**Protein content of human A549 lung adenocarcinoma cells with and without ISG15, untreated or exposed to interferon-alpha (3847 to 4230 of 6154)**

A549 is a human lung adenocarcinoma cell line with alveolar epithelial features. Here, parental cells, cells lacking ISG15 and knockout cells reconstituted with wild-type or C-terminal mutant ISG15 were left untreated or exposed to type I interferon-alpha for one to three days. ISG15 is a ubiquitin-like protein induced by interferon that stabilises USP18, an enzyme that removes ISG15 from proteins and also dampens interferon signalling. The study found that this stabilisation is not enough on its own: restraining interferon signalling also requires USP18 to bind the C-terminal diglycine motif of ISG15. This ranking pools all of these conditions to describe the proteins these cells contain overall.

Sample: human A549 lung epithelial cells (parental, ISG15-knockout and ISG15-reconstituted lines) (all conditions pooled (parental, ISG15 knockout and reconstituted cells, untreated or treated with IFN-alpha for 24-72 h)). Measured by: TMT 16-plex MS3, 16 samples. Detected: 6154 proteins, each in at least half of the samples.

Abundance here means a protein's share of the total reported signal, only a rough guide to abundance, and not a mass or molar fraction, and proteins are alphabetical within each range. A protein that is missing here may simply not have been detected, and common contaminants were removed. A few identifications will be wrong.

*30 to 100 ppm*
AACS [Q86V21]; AATF [Q9NY61]; ABHD14B [Q96IU4]; ABI1 [Q8IZP0]; ABT1 [Q9ULW3]; ACAD8 [Q9UKU7]; ACAP2 [Q15057]; ACP2 [P11117]; ACP6 [Q9NPH0]; ADGB [Q8N7X0]; AFF1 [P51825]; AFTPH [Q6ULP2]; AKAP10 [O43572]; ALKBH2 [Q6NS38]; ANKMY2 [Q8IV38]; ARAP1 [Q96P48].
ARHGEF11 [O15085]; ARID2 [Q68CP9]; ARID4A [P29374]; ARL8A [Q96BM9]; ARPC1A [Q92747]; ARRB2 [P32121]; ASAP1 [Q9ULH1]; ATF2 [P15336]; ATF7IP [Q6VMQ6]; ATM [Q13315]; ATP5F1D [P30049]; ATP5F1EP2 [Q5VTU8]; ATP6AP1 [Q15904]; ATP6V1G1 [O75348]; ATP8B1 [O43520]; ATP9A [O75110].
B3GAT3 [O94766]; BCAR3 [O75815]; BCCIP [Q9P287]; BMP2K [Q9NSY1]; BRD2 [P25440]; BST1 [Q10588]; C1S [P09871]; C3orf33 [Q6P1S2]; C3orf38 [Q5JPI3]; CAMK1D [Q8IU85]; CARHSP1 [Q9Y2V2]; CASKIN2 [Q8WXE0]; CASP4 [P49662]; CCDC12 [Q8WUD4]; CCNT1 [O60563]; CD58 [P19256].
CDC42SE2 [Q9NRR3]; CDKN2AIPNL [Q96HQ2]; CEBPB [P17676]; CENPU [Q71F23]; CFAP298 [P57076]; CHEK2 [O96017]; CHMP7 [Q8WUX9]; CMBL [Q96DG6]; CMIP [Q8IY22]; CNTRL [Q7Z7A1]; COG4 [Q9H9E3]; COMMD4 [Q9H0A8]; COMMD7 [Q86VX2]; COPS8 [Q99627]; COQ5 [Q5HYK3]; COQ9 [O75208].
CRBN [Q96SW2]; CRELD1 [Q96HD1]; CRLF3 [Q8IUI8]; CSNK1G2 [P78368]; CTSC [P53634]; CTSH [P09668]; CUTC [Q9NTM9]; CZIB [Q9NWV4]; DAZAP1 [Q96EP5]; DBR1 [Q9UK59]; DDHD2 [O94830]; DDX19A [Q9NUU7]; DDX52 [Q9Y2R4]; DDX59 [Q5T1V6]; DES [P17661]; DHFR [P00374].
DHX34 [Q14147]; DHX35 [Q9H5Z1]; DIS3L [Q8TF46]; DLGAP5 [Q15398]; DMAC2L [Q99766]; DMXL2 [Q8TDJ6]; DPAGT1 [Q9H3H5]; DTD1 [Q8TEA8]; DTNBP1 [Q96EV8]; ECD [O95905]; EMC4 [Q5J8M3]; EMC8 [O43402]; EP300 [Q09472]; EPHB4 [P54760]; EPN2 [O95208]; ERCC4 [Q92889].
ERICH5 [Q6P6B1]; ETFDH [Q16134]; EVA1C [P58658]; EXOC6B [Q9Y2D4]; FAM177A1 [Q8N128]; FAM185A [Q8N0U4]; FAM234A [Q9H0X4]; FARP2 [O94887]; FARS2 [O95363]; FBXL18 [Q96ME1]; FGF2 [P09038]; FIS1 [Q9Y3D6]; FKBP1A [P62942]; FMC1 [Q96HJ9]; FOSL2 [P15408]; FOXRED1 [Q96CU9].
FRMD8 [Q9BZ67]; FSAF1 [Q8NDD1]; GABARAPL1 [Q9H0R8]; GALNT4 [Q8N4A0]; GLCE [O94923]; GLUD2 [P49448]; GMDS [O60547]; GNA11 [P29992]; GOLPH3L [Q9H4A5]; GOSR1 [O95249]; GPATCH1 [Q9BRR8]; GPR107 [Q5VW38]; GRAMD1C [Q8IYS0]; GSTM3 [P21266]; GSTZ1 [O43708]; GTF3C2 [Q8WUA4].
GTPBP6 [O43824]; HAX1 [O00165]; HEBP2 [Q9Y5Z4]; HIRIP3 [Q9BW71]; HMGN2 [P05204]; HPF1 [Q9NWY4]; IAH1 [Q2TAA2]; IGFBP3 [P17936]; IKBKB [O14920]; IL6ST [P40189]; IMPA2 [O14732]; IQGAP3 [Q86VI3]; ISOC1 [Q96CN7]; JAK1 [P23458]; JMJD1C [Q15652]; JUND [P17535].
KIF1C [O43896]; KMT2B [Q9UMN6]; KMT2D [O14686]; L3MBTL3 [Q96JM7]; LANCL1 [O43813]; LANCL2 [Q9NS86]; LARP6 [Q9BRS8]; LDLR [P01130]; LONP2 [Q86WA8]; LOXL2 [Q9Y4K0]; LPCAT1 [Q8NF37]; LPCAT3 [Q6P1A2]; LPIN1 [Q14693]; LRIF1 [Q5T3J3]; LRRC41 [Q15345]; LSM4 [Q9Y4Z0].
LYRM1 [O43325]; LYRM4 [Q9HD34]; LYRM7 [Q5U5X0]; MAP1LC3B [Q9GZQ8]; MAP1S [Q66K74]; MAP2K4 [P45985]; MAP3K20 [Q9NYL2]; MAP3K7 [O43318]; MCFD2 [Q8NI22]; MCM3AP [O60318]; MED15 [Q96RN5]; MED8 [Q96G25]; METTL14 [Q9HCE5]; METTL17 [Q9H7H0]; MGAT2 [Q10469]; MGST3 [O14880].
MICOS10 [Q5TGZ0]; MIEN1 [Q9BRT3]; MIER1 [Q8N108]; MIOS [Q9NXC5]; MIS12 [Q9H081]; MLF2 [Q15773]; MMS19 [Q96T76]; MMTAG2 [Q9BU76]; MORC3 [Q14149]; MRPL35 [Q9NZE8]; MRPL42 [Q9Y6G3]; MRPS16 [Q9Y3D3]; MRPS30 [Q9NP92]; MSI1 [O43347]; MSRA [Q9UJ68]; MSRB2 [Q9Y3D2].
MT-CO2 [P00403]; MTERF3 [Q96E29]; MTFMT [Q96DP5]; MTHFSD [Q2M296]; MTMR10 [Q9NXD2]; MUC5B [Q9HC84]; MVB12A [Q96EY5]; MXRA7 [P84157]; N4BP1 [O75113]; NBR1 [Q14596]; NDC80 [O14777]; NDRG1 [Q92597]; NDRG3 [Q9UGV2]; NDUFA11 [Q86Y39]; NDUFB1 [O75438]; NDUFC1 [O43677].
NEIL2 [Q969S2]; NEMP1 [O14524]; NES [P48681]; NEXN [Q0ZGT2]; NFIX [Q14938]; NFYC [Q13952]; NIBAN1 [Q9BZQ8]; NID2 [Q14112]; NME4 [O00746]; NMES1 [Q9C002]; NOP10 [Q9NPE3]; NOVA2 [Q9UNW9]; NQO2 [P16083]; NRBP1 [Q9UHY1]; NRP2 [O60462]; NSD1 [Q96L73].
NSMCE2 [Q96MF7]; NSMCE4A [Q9NXX6]; NT5C3B [Q969T7]; NTMT1 [Q9BV86]; NUBP2 [Q9Y5Y2]; NUDCD2 [Q8WVJ2]; OARD1 [Q9Y530]; OBI1 [Q5W0B1]; OSGEP [Q9NPF4]; PACSIN3 [Q9UKS6]; PAWR [Q96IZ0]; PAXBP1 [Q9Y5B6]; PCGF2 [P35227]; PCNT [O95613]; PDCD10 [Q9BUL8]; PDCL3 [Q9H2J4].
PDE4D [Q08499]; PEA15 [Q15121]; PEX14 [O75381]; PKP4 [Q99569]; PLCB4 [Q15147]; PLEKHA5 [Q9HAU0]; PLEKHA6 [Q9Y2H5]; PNISR [Q8TF01]; PNO1 [Q9NRX1]; POF1B [Q8WVV4]; POLE [Q07864]; POLR1F [Q3B726]; POLR2M [P0CAP2]; POLR3F [Q9H1D9]; POM121C [A8CG34]; POU2F1 [P14859].
PPIL3 [Q9H2H8]; PPIP5K2 [O43314]; PPM1A [P35813]; PPOX [P50336]; PRIM2 [P49643]; PRKCI [P41743]; PRPF38A [Q8NAV1]; PSMF1 [Q92530]; PTGS2 [P35354]; PUM2 [Q8TB72]; QTRT1 [Q9BXR0]; RAB11FIP2 [Q7L804]; RAB27A [P51159]; RAB5B [P61020]; RAB8B [Q92930]; RALGAPA1 [Q6GYQ0].
RALGAPB [Q86X10]; RBM33 [Q96EV2]; RBM5 [P52756]; RELCH [Q9P260]; RER1 [O15258]; RHOB [P62745]; RHPN2 [Q8IUC4]; RING1 [Q06587]; RIOK2 [Q9BVS4]; RNASEH2B [Q5TBB1]; RNASEL [Q05823]; RPL37 [P61927]; RPS19BP1 [Q86WX3]; RRP7A [Q9Y3A4]; RSAD2 [Q8WXG1]; RTN4IP1 [Q8WWV3].
S100P [P25815]; SAP130 [Q9H0E3]; SCAF8 [Q9UPN6]; SEC22A [Q96IW7]; SENP3 [Q9H4L4]; SETD7 [Q8WTS6]; SETDB1 [Q15047]; SGCD [Q92629]; SGPP1 [Q9BX95]; SIPA1L1 [O43166]; SLC12A9 [Q9BXP2]; SLC25A6 [P12236]; SLC33A1 [O00400]; SLC38A2 [Q96QD8]; SLC39A10 [Q9ULF5]; SLC39A7 [Q92504].
SLFN11 [Q7Z7L1]; SMAP1 [Q8IYB5]; SMIM12 [Q96EX1]; SNAP29 [O95721]; SNCA [P37840]; SNX27 [Q96L92]; SPIN1 [Q9Y657]; SRSF8 [Q9BRL6]; SRXN1 [Q9BYN0]; SSR3 [Q9UNL2]; SSU72 [Q9NP77]; STAMBPL1 [Q96FJ0]; STAT5B [P51692]; STK26 [Q9P289]; STRA6 [Q9BX79]; STX6 [O43752].
SUPT4H1 [P63272]; SURF1 [Q15526]; SURF4 [O15260]; SYNJ2BP [P57105]; TANC2 [Q9HCD6]; TBC1D13 [Q9NVG8]; TBL1X [O60907]; TDRKH [Q9Y2W6]; TEAD1 [P28347]; TFB1M [Q8WVM0]; TGFBI [Q15582]; THADA [Q6YHU6]; TIMELESS [Q9UNS1]; TLR3 [O15455]; TMED3 [Q9Y3Q3]; TMEM106B [Q9NUM4].
TMEM165 [Q9HC07]; TMEM192 [Q8IY95]; TNFRSF10A [O00220]; TOM1 [O60784]; TOM1L2 [Q6ZVM7]; TOMM7 [Q9P0U1]; TOP3A [Q13472]; TOP3B [O95985]; TRAPPC11 [Q7Z392]; TREX1 [Q9NSU2]; TRIAP1 [O43715]; TRIM44 [Q96DX7]; TRIM5 [Q9C035]; TRMU [O75648]; TSPAN14 [Q8NG11]; TSPYL5 [Q86VY4].
TTC33 [Q6PID6]; TUT4 [Q5TAX3]; TXNDC9 [O14530]; UBA5 [Q9GZZ9]; UBE2E1 [P51965]; UEVLD [Q8IX04]; UNG [P13051]; UNK [Q9C0B0]; UPF2 [Q9HAU5]; UQCC1 [Q9NVA1]; UQCC3 [Q6UW78]; USP16 [Q9Y5T5]; UXS1 [Q8NBZ7]; VEZT [Q9HBM0]; VPS26B [Q4G0F5]; VPS41 [P49754].
WBP4 [O75554]; WDR45 [Q9Y484]; WDR77 [Q9BQA1]; YEATS4 [O95619]; YJU2 [Q9BW85]; ZC3H13 [Q5T200]; ZFX [P17010]; ZMYM3 [Q14202]; ZNF281 [Q9Y2X9]; ZNF512B [Q96KM6]; ZNF592 [Q92610]; ZNF646 [O15015]; ZNF687 [Q8N1G0]; ZNF706 [Q9Y5V0]; ZNF770 [Q6IQ21]; ZPR1 [O75312].